**Pseudomonas aeruginosa PA14_69780 (YjbQ family protein)**

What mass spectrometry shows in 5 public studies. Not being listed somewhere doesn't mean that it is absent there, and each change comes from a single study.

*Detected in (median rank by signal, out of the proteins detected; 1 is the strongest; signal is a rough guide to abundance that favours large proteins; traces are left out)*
* pellicle biofilm [rank 1300 of 1800 (1 study)]
* cultured cells [rank 1600 of 2500 (4 studies, 650 to 2900)]

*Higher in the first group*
* Pseudomonas aeruginosa PA14 liquid cultures | 3 h vs 1 h of growth | 1.6-fold (n=4)
* Pseudomonas aeruginosa PA14 liquid cultures | 6 h vs 1 h of growth | 3.3-fold (n=4)